**CUEDC2, CUE domain-containing protein 2 in Homo sapiens [Q9H467]**

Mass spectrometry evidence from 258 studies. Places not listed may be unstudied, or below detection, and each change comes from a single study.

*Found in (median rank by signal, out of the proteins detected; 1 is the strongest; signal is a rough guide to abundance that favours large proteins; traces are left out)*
- OCI-AML2 cells [#1200 of 2700 (1 study)]
- NALM-6 cells [#2200 of 8100 (1 study)]
- JSQ-3 cells [#1500 of 3300 (1 study)]
- ovarian tumor [#2700 of 8900 (1 study)]
- T-ALL cells [#2400 of 7500 (1 study)]
- OVCAR-8 cells [#2200 of 6000 (1 study)]
- RC-K8 cells [#2800 of 7800 (1 study)]
- tumor pericytes [#2500 of 5600 (1 study)]
- ovarian clear cell carcinoma cells [#2700 of 6100 (1 study)]
- GSC456 glioblastoma stem cells [#2900 of 7000 (1 study)]
- CHME3 cells [#2200 of 3800 (1 study)]
- U-937 cells [#2800 of 6100 (4 studies, 2100 to 4500)]
- HEK293 Flp-In cells [#3400 of 8400 (1 study)]
- HL-60 cells [#2900 of 5900 (1 study)]
- MAST109 cells [#3500 of 8700 (1 study)]
- LM2 cells [#3200 of 7400 (1 study)]
- lymphoma cell lines [#3800 of 9100 (1 study)]
- SK-N-BE(2) cells [#3300 of 6600 (2 studies, 2700 to 3800)]
- QBI-293 cells [#3400 of 7000 (1 study)]
- cancer cell lines [#3400 of 6900 (2 studies, 3300 to 3500)]
- prostate cancer organoids [#3500 of 7100 (1 study)]
- Mast97 cells [#3900 of 8700 (1 study)]
- 22Rv1 cells [#3300 of 6300 (4 studies, 1200 to 4200)]
- HEK293T cells [#3500 of 7100 (12 studies, middle half 3300 to 4100)]
- colon cancer cells [#3300 of 6100 (1 study)]
- U2OS cells [#3900 of 8100 (4 studies, 3300 to 5400)]
- MRC-5 cells (Homo sapiens with Simian adenovirus Y25 with Severe acute respiratory syndrome coronavirus 2) [#3400 of 5900 (1 study)]
- SUM159PT cells [#3500 of 6400 (2 studies, 3000 to 4000)]
- Flp-In 293 cells [#3900 of 7700 (1 study)]
- MFM223 and MDA-MB-231 cells [#3700 of 6900 (1 study)]
- A2780 cells [#3900 of 7600 (2 studies, 3700 to 4000)]
- Kasumi-1 cells [#3200 of 5000 (2 studies, 2700 to 3800)]
- KCNR cells [#4300 of 8700 (1 study)]
- iPSC-derived dopaminergic neurons [#4300 of 8800 (1 study)]
- MRC-5 cells [#3500 of 5900 (1 study)]
- HEK293 cells [#3900 of 7200 (18 studies, middle half 3500 to 4400)]
- HAP1 cells [#4000 of 7200 (8 studies, middle half 3800 to 4300)]
- neural progenitor cells [#4000 of 7500 (2 studies)]
- renal proximal tubular epithelial cells [#3700 of 6400 (1 study)]
- renal proximal tubular epithelial cells (Homo sapiens with BK polyomavirus) [#3800 of 6400 (1 study)]
- KMS-34 cells [#3200 of 4700 (1 study)]
- embryoid bodies [#4600 of 9500 (1 study)]
- LNCaP AI cells [#3900 of 6700 (1 study)]
- Jurkat cells [#3900 of 6800 (11 studies, middle half 2600 to 4000)]
- BT-549 cells [#4100 of 7200 (2 studies, 3600 to 4500)]
- iPSC-derived neuronal cells [#4200 of 7600 (1 study)]
- HCT116 cells [#4100 of 7300 (12 studies, middle half 3200 to 4800)]
- AC16 cells [#3900 of 6500 (2 studies, 3400 to 4300)]
- SW480 cells [#4400 of 8200 (4 studies, 3800 to 4400)]
- 1321N1 cells [#5000 of 11000 (1 study)]
- Merkel cell carcinoma xenograft tumor (Homo sapiens with Mus musculus) [#5000 of 11000 (1 study)]
- KM12C cells [#4000 of 6800 (1 study)]
- PANC-1 cells [#4300 of 7800 (3 studies, 4100 to 4800)]
- MIA PaCa-2 cells [#4100 of 7000 (3 studies, 4000 to 4800)]
- cancer-associated fibroblasts [#3900 of 6400 (1 study)]
- GP2d cells [#4000 of 6700 (1 study)]
- BLM cells [#4300 of 7700 (1 study)]
- K562 cells [#4300 of 7600 (6 studies, 2100 to 5400)]
- T-REx-293 cells [#4700 of 8900 (1 study)]
- A549 cells [#4400 of 8000 (9 studies, middle half 3200 to 5400)]
- induced pluripotent stem cells [#4400 of 7900 (8 studies, middle half 3900 to 4900)]
- SW620 cells [#4100 of 6800 (3 studies, 4100 to 4300)]
- LPS141 cells [#4600 of 8200 (1 study)]
- SH-SY5Y cells [#4500 of 8000 (10 studies, middle half 4000 to 4700)]
- A431 cells [#4500 of 8000 (2 studies, 4200 to 4800)]
- Ramos cells [#4200 of 6800 (1 study)]
- KM12SM cells [#4100 of 6700 (1 study)]
- NB1 cells [#4600 of 8300 (2 studies, 3300 to 5900)]
- A549-hACE2 cells [#4200 of 6700 (1 study)]
- THP-1 macrophages [#4300 of 7100 (1 study)]
- HFFF-TERT fibroblasts [#4200 of 6900 (2 studies, 3300 to 5200)]
- mesangial cells [#4200 of 6800 (1 study)]
- T47D cells [#4100 of 6400 (2 studies, 3800 to 4400)]
- A549-hACE2 cells (Homo sapiens with Severe acute respiratory syndrome coronavirus 2) [#4200 of 6700 (1 study)]
- MDA-MB-231 cells [#4300 of 6700 (6 studies, 2500 to 6400)]
- PSN1 cells [#4900 of 8900 (1 study)]
- fibroblasts (Homo sapiens with human cytomegalovirus) [#4200 of 6600 (1 study)]
- embryonic stem cells [#5000 of 9300 (2 studies, 5000 to 5100)]
- PC-3 cells [#4600 of 7700 (2 studies, 3800 to 5400)]
- RKO cells [#4400 of 7100 (2 studies, 4000 to 4900)]
- LX-2 cells [#4500 of 7300 (2 studies, 4000 to 5100)]
- glioblastoma cells [#4900 of 8700 (2 studies, 3300 to 6500)]
- germinal vesicle oocytes [#4100 of 6000 (1 study)]
- THP-1 cells [#4200 of 6200 (3 studies, 3600 to 4200)]
- kidney tubular epithelial cells [#5100 of 9200 (1 study)]
- HMy2.C1R cells [#4700 of 7700 (1 study)]
- A375 cells [#4800 of 8000 (4 studies, 2800 to 5600)]
- TEX cells [#4400 of 6800 (1 study)]
- MCF-7 cells [#4800 of 7900 (6 studies, 3000 to 5500)]
- HFFF2 cells (Homo sapiens with Human betaherpesvirus 5) [#4400 of 6800 (1 study)]
- colorectal cancer organoids [#4200 of 6200 (1 study)]
- T24 cells [#4700 of 7700 (2 studies, 3400 to 6100)]
- LNCaP cells [#4800 of 7700 (2 studies, 4500 to 5200)]
- SEM cells [#5000 of 8100 (1 study)]
- NCI-H2030 cells [#4900 of 7900 (1 study)]
- HFFF2 cells [#4600 of 6700 (1 study)]
- MM.1S cells [#4700 of 7000 (3 studies, 3000 to 5400)]
- NCI-H1975 cells [#5000 of 7900 (1 study)]
- iPSC-derived cardiomyocytes [#5200 of 8600 (2 studies, 4100 to 6300)]
- HFFF-TERT fibroblasts (Homo sapiens with Vaccinia virus) [#4700 of 6900 (2 studies, 3800 to 5500)]
- MD55A3 cells [#4900 of 7700 (1 study)]
- iPSC-derived astrocytes (Homo sapiens with JC polyomavirus) [#4900 of 7600 (1 study)]
- OCI-Ly1 cells [#5100 of 7900 (1 study)]
- prefrontal cortex [#5300 of 8500 (1 study)]
- HT-1080 cells [#5400 of 8900 (1 study)]
- MV4-11 cells [#5300 of 8400 (2 studies, 4700 to 5900)]
- LS1034 cells [#5100 of 7900 (1 study)]
- cholangiocytes [#5100 of 7500 (1 study)]
- prostate cancer cells [#5800 of 9600 (1 study)]
- 293T cells (Homo sapiens with Severe acute respiratory syndrome coronavirus 2) [#5300 of 7600 (1 study)]
- SK-MEL-28 cells [#6300 of 11000 (1 study)]
- DLD-1 cells [#5900 of 9300 (2 studies, 5600 to 6200)]
- HT-29 cells [#5900 of 9400 (2 studies, 5800 to 6100)]
- HaCaT cells [#5800 of 9000 (2 studies, 5400 to 6200)]
- aortic endothelial cells [#5700 of 8600 (1 study)]
- SK-MEL-2 cells [#5600 of 8000 (1 study)]
- OPM-2 cells [#5600 of 8100 (1 study)]
- lung endothelial cells [#5800 of 8500 (1 study)]
- foreskin fibroblasts [#5900 of 9000 (1 study)]
- brain endothelial cells [#5800 of 8500 (1 study)]
- iPSC-derived neural cells [#5800 of 8300 (1 study)]
- kidney endothelial cells [#5800 of 8500 (1 study)]
- JJN-3 cells [#5800 of 8400 (1 study)]
- Huh7 cells [#5900 of 8600 (2 studies, 4300 to 7400)]
- cardiac endothelial cells [#5900 of 8400 (1 study)]
- MDA-MB-468 cells [#6800 of 11000 (1 study)]
- LS180 cells [#7000 of 11000 (1 study)]

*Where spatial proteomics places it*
- cytosol [U2OS cells, NCI-H2009 cells, HEK293 cells, A549 cells]

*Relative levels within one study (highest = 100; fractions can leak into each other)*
- haematopoietic and lymphoid cancer cell lines 100, soft tissue cancer cell lines 73, endometrium cancer cell lines 52, kidney cancer cell lines 50, down to thyroid cancer cells 17
- BT-549 cells 100, LCC2 cells 71, HCC1954 cells 65, HCC1569 cells 65, down to SK-BR-3 cells 42
- T47D cells 100, CAL-51 cells 99, MDA-MB-157 cells 81, SUM149PT cells 81, down to BT-20 cells 41
- BT-549 cells 100, HCC1599 cells 83, MDA-MB-468 cells 79, MDA-MB-231 cells 73, down to HCC2157 cells 33
- induced pluripotent stem cells 100, RKO cells 77, HT-29 cells 34
- Jurkat cells 100, HEK293T cells 81, SK-N-AS cells 38, CAL-33 cells 17
- RPE1 cells 100, HCT116 cells 99, HEK293T cells 79, U2OS cells 54
- PH5CH-LTm cells 100, PH5CM-LTb1 cells 94, PH5CH cells 93, Huh-6 cells 57, down to HepG2 cells 5
- fractions of neural stem cells: whole 100, cytosol 98, nucleus 33

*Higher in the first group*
- human 22Rv1 prostate cancer cells vs human RWPE-1 benign prostate epithelial cells; 22Rv1 prostate cancer cells vs benign RWPE-1 cells, both in MEM: 1.9-fold (n=3)
- human A375 melanoma cells; gemcitabine (20 nM, 24 h) vs untreated: 1.5-fold (n=3)
- human A375 melanoma cells; riboflavin-deficient vs 1 µM riboflavin medium, 96 h: 1.5-fold (n=5)
- BRAF-inhibitor-resistant human A375R melanoma cells selected with PLX4032 vs human A375 melanoma cells; BRAF-inhibitor-resistant A375R vs parental A375, both DMSO-treated: 1.6-fold (n=4)
- human A673 Ewing sarcoma cells with doxycycline-inducible EWSR1-FLI1 shRNA; doxycycline-induced EWSR1-FLI1 knockdown vs untreated: 2.2-fold (n=3)
- primary B cells isolated from human peripheral blood and cultured; EBV infection (2 days) vs uninfected: 2-fold (n=3)
- primary B cells isolated from human peripheral blood and cultured; EBV infection (4 days) vs uninfected: 3.5-fold (n=3)
- primary B cells isolated from human peripheral blood and cultured; EBV infection (7 days) vs uninfected: 3.2-fold (n=3)
- primary B cells isolated from human peripheral blood and cultured; EBV infection (14 days) vs uninfected: 3-fold (n=3)
- primary B cells isolated from human peripheral blood and cultured; EBV infection (28 days) vs uninfected: 2.8-fold (n=3)
- cultured human cells (FamC set); Torin vs DMSO: 1.4-fold (n=4)
- human EW-7 Ewing sarcoma cells with doxycycline-inducible EWSR1-FLI1 shRNA; doxycycline-induced EWSR1-FLI1 knockdown vs untreated: 1.5-fold (n=3)
- human HCT-116 colon cancer cells; CB093 (24 h) vs DMSO: 2.1-fold (n=4)
- cytosolic fraction of human HEK293 cells; MG132 vs untreated, in wild type: 2.1-fold (n=3)
- human HEK293 cells; COX6B1 knockout vs wild type: 1.7-fold (n=3)
- human HEK293 cells; ATP5F1B knockout vs wild type: 1.7-fold (n=3)
- human HEK293T cells; chronic heat stress 39 °C for 1 day vs 37 °C, wild type: 2.7-fold (n=3)
- human HEK293T cells; chronic heat stress 39 °C for 4 days vs 37 °C, wild type: 3.1-fold (n=3)
- human HEK293T cells; chronic heat stress 39 °C for 1 day vs 37 °C, Hsp90α knockout: 2.1-fold (n=3)
- human HEK293T cells; chronic heat stress 39 °C for 4 days vs 37 °C, Hsp90α knockout: 2.2-fold (n=3); this study has 2 more such comparisons
- human HEK293T cells; ATP5PD knockout vs wild type: 1.6-fold (n=3)
- human HEK293T cells; MG132 vs DMSO in complete medium: 2.2-fold (n=4)
- human HEK293T cells; MLN4924 vs DMSO in complete medium: 1.5-fold (n=4)
- human HEK293T cells; MG132 vs DMSO in cysteine-free medium: 1.6-fold (n=4)
- human hTERT-RPE-1 cells synchronised with palbociclib; 6 h (S phase) vs 0 h after release from palbociclib arrest: 1.4-fold (n=2)
- human hTERT-RPE-1 cells synchronised with palbociclib; 10 h (G2) vs 0 h after release from palbociclib arrest: 1.6-fold (n=2)
- human hTERT-RPE-1 cells synchronised with palbociclib; 15 h (M/early G1) vs 0 h after release from palbociclib arrest: 1.5-fold (n=2)
- human Huh7 hepatoma cells; SARS-CoV infection (48 h) vs mock: 1.4-fold (n=3)
- human IMR90 lung fibroblasts; 8 uM Bortezomib (4 h) vs untreated, senescent cells: 1.6-fold (n=4)
- human induced pluripotent stem cells 201B7 vs human dermal fibroblasts HDF1388 in culture; iPSC 201B7 vs parental dermal fibroblasts: 3.2-fold (n=3)
- human NGN3-inducible iPSC-derived neurons (NGN3m line) differentiated in culture; day 3 vs day 0 of doxycycline-induced NGN3 differentiation: 1.5-fold (n=3)
- human K029A melanoma cells; pitavastatin plus GGPP vs pitavastatin alone, in BRAF-inhibitor resistant cells: 1.6-fold (n=3)
- human K562 leukemia cells; CDS2 knockout vs control sgRNA: 2.1-fold (n=4)
- human LNCaP prostate cancer cells vs human RWPE-1 benign prostate epithelial cells; LNCaP prostate cancer cells vs benign RWPE-1 cells, both in MEM: 1.5-fold (n=3)
- early-stage non-small cell lung cancer tumours; large cell neuroendocrine carcinoma vs adenocarcinoma: 1.4-fold (n=10)
- human MDA-MB-231 triple-negative breast cancer cells; radioresistant vs parental (radiosensitive): 2.2-fold (n=3)
- human OPM2 multiple myeloma cells; 100 nM carfilzomib (4 h) vs DMSO: 1.4-fold (n=3)
- human PaTu-8988T pancreatic cancer cells; 5 uM brequinar (24 h) vs DMSO: 1.5-fold (n=3)
- human induced pluripotent stem cell-derived retinal pigment epithelium monolayers; 48 h after enzymatic dissociation vs undissociated monolayer: 1.4-fold (n=3)
- human RPE1 cells arrested in G1 with palbociclib; enlarged cells vs contact-inhibited cells, both in palbociclib for 6 days: 1.3-fold (n=3)

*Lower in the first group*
- human 1BR3-hTERT immortalized fibroblasts; 6 Gy irradiation (48 h) vs untreated, in PBRM1 knockout cells: 1.9-fold (n=2)
- human A375 melanoma cells; CR-1-31-B (10 nM, 36 h) vs DMSO: quantified only in A375 DMSO (n=4)
- human A431 epidermoid carcinoma cells; gefitinib (48 h) vs untreated, both with control siRNA: 1.3-fold (n=3)
- human A549 lung epithelial cells; A. baumannii outer membrane vesicles (100 μg/ml, 3 h) vs PBS: 2.5-fold (n=5)
- human A549-ACE2 cells; SARS-CoV-2 infection (24 h) vs mock: 2.4-fold (n=4)
- human ALL-SIL T-cell acute lymphoblastic leukemia cells; triciribine (6 h) vs DMSO (6 h): 1.3-fold (n=4)
- human ASC/TERT1 adipose-derived mesenchymal stem cells carrying an empty vector; osteogenic induction for 14 days vs growth medium (day 0), mock control cells: 2.7-fold (n=3)
- colorectal cancer patient-derived organoid cells expanded in culture; interferon gamma (600 ng/ml, 48 h) vs DMSO vehicle control: 2.5-fold (n=3)
- cultured human cells (FamB set); Torin plus ATR inhibitor vs Torin alone: 1.6-fold (n=4)
- human DLD-1 colorectal cancer cells; WEHI-092 (10 µM, 6 h) vs DMSO: 1.7-fold (n=5)
- human DLD-1 colorectal adenocarcinoma cells; WEHI-092 (6 h) vs DMSO: 1.7-fold (n=5)
- patient-derived GNS166 glioma stem cells cultured as adherent neural stem cell cultures; 5 µM FRB44 vs untreated: 1.7-fold (n=4)
- human GSC456 glioblastoma stem cells; YRDC knockdown vs control knockdown, both in high threonine medium: 1.5-fold (n=4)
- human HCT116 cells with auxin-inducible degron-tagged UPF1; auxin-induced UPF1 depletion (18 h) vs DMSO: 1.5-fold (n=5)
- human HCT116 cells with auxin-inducible degron-tagged UPF1; auxin-induced UPF1 depletion (24 h) vs DMSO: 2-fold (n=4)
- human HDMB03 Group 3 medulloblastoma cells; SMARCA4 knockdown vs control: 1.6-fold (n=4)
- human FreeStyle 293-F (HEK293) suspension cells; AAV5 triple transfection (72 h) vs mock transfection: 2.3-fold (n=3)
- human HEK293 cells; BI03058451 (1 µM, 24 h) vs DMSO: 4.9-fold (n=3)
- human HEK293 cells; cycloheximide (100 µg/ml, 24 h) vs DMSO: 2-fold (n=3)
- human HEK293 cells; CC-885 (1 µM, 24 h) vs DMSO: 3.9-fold (n=3)
- human HEK293 wild-type cells; hypoxia (1% O2, 1 week) vs normoxia (21% O2): 1.6-fold (n=3)
- CD34-positive hematopoietic stem cells from mobilized peripheral blood of healthy donors, expanded in vitro; 14 days on 3D PDMS scaffolds vs day 0: 1.6-fold (n=4)
- human HFFF-TERT fibroblasts; vaccinia virus 18 h vs 18 h mock: 1.8-fold (n=3)
- human HFFF-TERT telomerase-immortalised foreskin fibroblasts; MVA infection (4 h) vs mock-infected: 1.5-fold (n=2)
- human HFFF-TERT telomerase-immortalised foreskin fibroblasts; MVA infection (8 h) vs mock-infected: 1.5-fold (n=2)
- human HFFF-TERT telomerase-immortalised foreskin fibroblasts; MVA infection (12 h) vs mock-infected: 1.5-fold (n=2)
- human HFFF-TERT telomerase-immortalised foreskin fibroblasts; MVA infection (18 h) vs mock-infected: 1.6-fold (n=2)
- human HFFF-TERT telomerase-immortalised foreskin fibroblasts; MVA infection with cytosine arabinoside (18 h) vs mock-infected: 2.2-fold (n=2)
- human HMC3 microglial cells; narciclasine (24 h) vs DMSO: quantified only in DMSO control (n=3)
- human HMC3 microglial cells; Torin2 (24 h) vs DMSO: 3.1-fold (n=3)
- human HT-1080 fibrosarcoma cells; RSL3 vs vehicle (DMSO): 1.4-fold (n=3)
- human HT29 colorectal cancer cells; PHD2 and GSTP1 double knockout vs control: 1.8-fold (n=3)
- NP-40-soluble fraction of human IMR90 lung fibroblasts; replicative senescent vs proliferative, both ATP-supplemented: 1.6-fold (n=4)
- proliferative early-passage human IMR90 lung fibroblasts; hydrogen peroxide (2 h, lysed 24 h later) vs untreated: 1.9-fold (n=3)
- human hiPSC-derived Ngn2-induced neurons vs human hiPSCs; Ngn2-induced neurons (18 days) vs hiPSCs: 2.6-fold (n=2)
- H9 human embryonic stem cells differentiating into induced neurons by NGN2 induction; day 1 vs day 0 of neuronal differentiation: 1.3-fold (n=2)
- human iPSC-derived cells carrying doxycycline-inducible NGN2, cultured feeder-free; day 7 of neuronal induction vs undifferentiated iPSCs: 2-fold (n=3)
- human iPSC-derived cells carrying doxycycline-inducible NGN2, cultured feeder-free; day 14 of neuronal induction vs undifferentiated iPSCs: 2.3-fold (n=3)
- human KOLF2.1J iPSCs differentiated into neurons in culture; day 7 of neuronal differentiation vs undifferentiated iPSCs: 2.4-fold (n=5)
- human KOLF2.1J iPSCs differentiated into neurons in culture; day 14 of neuronal differentiation vs undifferentiated iPSCs: 1.9-fold (n=5)
- human KOLF2.1J iPSCs differentiated into neurons in culture; day 21 of neuronal differentiation vs undifferentiated iPSCs: 2.1-fold (n=5)
- human KOLF2.1J iPSCs differentiated into neurons in culture; day 28 of neuronal differentiation vs undifferentiated iPSCs: 1.7-fold (n=5)
- human Ff-I01 iPSCs differentiated into hepatocyte-like cells in 2D culture; day 4 of differentiation vs day 0 iPSCs: 4.9-fold (n=2)
- human Ff-I01 iPSCs differentiated into hepatocyte-like cells in 2D culture; day 7 of differentiation vs day 0 iPSCs: 3.9-fold (n=3)
- human Ff-I01 iPSCs differentiated into hepatocyte-like cells in 2D culture; day 9 of differentiation vs day 0 iPSCs: 3.9-fold (n=3)
- human Ff-I01 iPSCs differentiated into hepatocyte-like cells in 2D culture; day 11 of differentiation vs day 0 iPSCs: 4.6-fold (n=3); this study has 3 more such comparisons
- human JeKo-1 mantle cell lymphoma cells with CRISPR activation; CTL019 CAR-T cells (3 days) vs no CAR-T cells, non-targeting control: 4-fold (n=3)
- human K029A melanoma cells; pitavastatin (24 h) vs DMSO, in BRAF-inhibitor resistant cells: 1.5-fold (n=3)
- human K562 cells; 10-fold excess cysteine vs complete medium (24 h): 1.9-fold (n=4)
- human KASUMI-10 acute lymphoblastic leukemia cells; triciribine (24 h) vs DMSO (24 h): 1.3-fold (n=4)
- immortalized human KM155C25 skeletal muscle satellite cells; differentiation day 1 (24 h) vs proliferating myoblasts (day -1): 1.7-fold (n=3)
- human LNCaP cells grown in charcoal-stripped serum medium; 10 nM R1881 vs ethanol vehicle: 2.5-fold (n=3)
- human LNCaP cells; compound T (48 h) vs DMSO: 5.7-fold (n=3)
- human LUHMES cells differentiated towards neurons in culture; day 15 of differentiation vs day 0, wild type: 2.8-fold (n=3)
- human MCF7 breast cancer cells; tamoxifen-resistant (TAMR) vs parental, both serum-starved and unstimulated: 2-fold (n=3)
- human MDA-MB-231 breast cancer cells; palbociclib (7 days) vs DMSO, in serum-containing medium: 1.4-fold (n=2)
- human MDA-MB-231 breast cancer cells vs human MCF-10A breast epithelial cells; MDA-MB-231 triple-negative breast cancer cells vs non-tumorigenic MCF-10A cells: 1.9-fold (n=9)
- human MIA PaCa-2 pancreatic cancer cells; JPH203 vs untreated: 1.4-fold (n=3)
- human MM.1S multiple myeloma cells; palbociclib (24 h) vs DMSO: 1.8-fold (n=2)
- human MM.1S multiple myeloma cells; YKL-06-102 (24 h) vs DMSO: 1.8-fold (n=2)
- human NCI-H1944 lung adenocarcinoma cells; IFN-γ (48 h) vs no IFN-γ, both with negative control siRNA: 1.4-fold (n=3)
- human NCI-H1944 lung adenocarcinoma cells; IFN-γ (24 h) vs no IFN-γ, both with PTP4A1 siRNA: 1.5-fold (n=3)
- human NCI-H1944 lung adenocarcinoma cells; IFN-γ (48 h) vs no IFN-γ, both with PTP4A1 siRNA: 1.5-fold (n=3)
- human PANC-1 pancreatic cancer cells; RMC-7977 (168 h) vs DMSO: 1.5-fold (n=3)
- human pancreatic ductal adenocarcinoma cells; sotorasib (3 days) vs DMSO: 1.6-fold (n=3)
- human PC3 cells; compound T (48 h) vs DMSO: quantified only in PC3 DMSO (n=3)
- human PC-3 prostate cancer cells; β-boswellic acid (50 µM, 48 h) vs untreated: 1.9-fold (n=3)
- human RPE1 cells arrested in G1 with palbociclib; palbociclib 6 days vs 2 days: 1.5-fold (n=3)
- human SH-SY5Y neuroblastoma cells; differentiated vs undifferentiated, wild type: 1.8-fold (n=3)
- human SH-SY5Y neuroblastoma cells; differentiation for 10 days vs undifferentiated, wild type: 1.6-fold (n=3)
- human SW1222 colorectal cancer cells; hypoxia vs normoxia, both at pH 6.4: 5.4-fold (n=3)
- human SW1222 colorectal cancer cells; acidic pH 6.4 vs pH 7.4, both in hypoxia: 4-fold (n=3)
- human SW620 colorectal adenocarcinoma cells vs human SW480 colorectal adenocarcinoma cells; SW620 vs SW480 cells: 1.4-fold (n=3)
- PMA-differentiated human THP-1 macrophages; MVA infection (4 h) vs mock-infected (4 h): 1.7-fold (n=2)
- PMA-differentiated human THP-1 macrophages; MVA infection (12 h) vs mock-infected (12 h): 3.4-fold (n=2)
- PMA-differentiated human THP-1 macrophages; MVA infection with cytosine arabinoside (12 h) vs mock-infected (12 h): 3.3-fold (n=2)
- human U1 promonocytic cells latently infected with HIV-1; prostratin vs untreated: 2.1-fold (n=3)
- human U1 promonocytic cells latently infected with HIV-1; DON vs untreated: 2.6-fold (n=3)
- human U1 promonocytic cells latently infected with HIV-1; DON plus prostratin vs untreated: 2.7-fold (n=3)
- human U2OS osteosarcoma cells; Nutlin-3a (24 h) vs DMSO, in parental cells: 1.6-fold (n=10)
- human U937 promonocytic cells; prostratin vs untreated: 1.5-fold (n=3)
- human U937 promonocytic cells; DON vs untreated: 2.6-fold (n=3)
- human U937 promonocytic cells; DON plus prostratin vs untreated: 3.4-fold (n=3)
- human VL-17A cells (HepG2 derivative overexpressing alcohol dehydrogenase and CYP2E1); 100 mM ethanol for 48 h vs untreated: 1.5-fold (n=5)
- human WERI-RB1 retinoblastoma cells; etoposide-resistant WERI-ETOR vs parental WERI-RB1: 2.8-fold (n=5)

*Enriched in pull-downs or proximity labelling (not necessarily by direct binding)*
- streptavidin pull-downs of biotinylated proteins from cultured human epithelial cells expressing BioID2 constructs; BioID2-CRBN pull-down vs control: 5.4-fold (n=5)
- BioID streptavidin pull-downs from human HEK293T cells; TRMT112-BirA* pull-down vs BirA* alone: 3.1-fold (n=5)
- anti-TOPBP1 or control IgG pull-downs from human HEK293TN cells; anti-TOPBP1 pull-down vs control IgG pull-down: quantified only in TOPBP1 IP (n=9)
- streptavidin pull-downs of biotin-labelled proteins from MALT1-knockout Jurkat cells reconstituted with UltraID constructs; UltraID-MALT1 wild type vs UltraID-P2A-MALT1 control: quantified only in UltraID-MALT1 wt (n=3)

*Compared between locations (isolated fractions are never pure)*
- Homo sapiens; HepG2 cells vs PH5CH hepatocytes: 19-fold lower (n=3)
- Homo sapiens; HT-29 cells vs iPSCs: 2.8-fold lower (n=3)
- human neural stem cells; nucleus vs whole cell input: 2.6-fold lower (n=4)
- human neural stem cells; nucleus vs cytosol: 2.9-fold lower (n=4)
- Homo sapiens; PC3 vs 22RV1 cells, both vehicle controls in full medium: 6.4-fold lower (n=2)
- Homo sapiens; RKO cells vs iPSCs: 1.3-fold lower (n=3)

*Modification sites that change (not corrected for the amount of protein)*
- K256 ubiquitination (GlyGly-Lys) (Q9H467): human A549-ACE2 cells; SARS-CoV-2 infection (24 h) vs mock: 2.1-fold lower (n=4)
- K256 ubiquitination (diGly remnant on lysine) (Q9H467): human SH-SY5Y cells; CCNF knockout vs wild type: 1.8-fold higher (n=4)
- K279 acetylation (Q9H467): human JJN3 multiple myeloma cells; KANSL2 knockout vs wild type: 1.5-fold lower (n=4)
- K279 ubiquitination (diGly remnant on lysine) (Q9H467): human SH-SY5Y cells; CCNF knockout vs wild type: 1.6-fold higher (n=4)
- S110 phosphorylation (Q9H467): human BL-2 Burkitt lymphoma cells; 30 min anti-IgM stimulation vs unstimulated, both with DMSO solvent: 1.5-fold higher (n=2)
- S110 phosphorylation (Q9H467): human cardiac myocytes (HCM) in culture; 10% serum (10 min) vs untreated: 2.6-fold higher (n=4)
- S110 phosphorylation (Q9H467): human DLD-1 cells; 10% serum (10 min) vs untreated: 1.7-fold higher (n=4)
- S110 phosphorylation (Q9H467): human NCI-H358 lung cancer cells; MRTX1257 (24 h) vs DMSO: 1.5-fold lower (n=4)
- S110 phosphorylation (Q9H467): human SW-480 colorectal adenocarcinoma cells; LB-100 (4 µM, 12 h) vs untreated: 2-fold higher (n=4)
- S110 phosphorylation (Q9H467): human U251 glioblastoma cells; 10 µM ALGERNON (72 h) vs untreated: 1.6-fold higher (n=4)
- Y275 phosphorylation (Q9H467): human SW620 colorectal carcinoma cells; regorafenib, selumetinib, vemurafenib and GDC-0994 combination vs vehicle: 1.8-fold lower (n=2)